**ish1 (Stress response protein ish1), Schizosaccharomyces pombe [Q9Y7X6]**

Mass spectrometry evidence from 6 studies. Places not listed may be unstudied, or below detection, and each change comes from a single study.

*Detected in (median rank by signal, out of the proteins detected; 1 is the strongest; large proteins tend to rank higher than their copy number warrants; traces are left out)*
  cultured cells | #740 of 1800 (4 studies, 410 to 1100)

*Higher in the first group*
  fission yeast p41-nmt1:slp1 cells grown in EMM | thiamine (6 h, slp1 repression) vs 0 h | 1.5-fold (n=4)
  Schizosaccharomyces pombe whole-cell lysates | phosphate-free medium for 4 h vs before starvation | 3.4-fold
  Schizosaccharomyces pombe whole-cell lysates | phosphate-free medium for 8 h vs before starvation | 6.2-fold
  Schizosaccharomyces pombe whole-cell lysates | phosphate-free medium for 12 h vs before starvation | 3.7-fold
  Schizosaccharomyces pombe whole-cell lysates | phosphate-free medium for 24 h vs before starvation | 4.3-fold
  culture medium of Schizosaccharomyces pombe cells grown in defined synthetic medium for 12 h | phosphate starvation for 12 h vs phosphate-replete medium | 4-fold (n=3)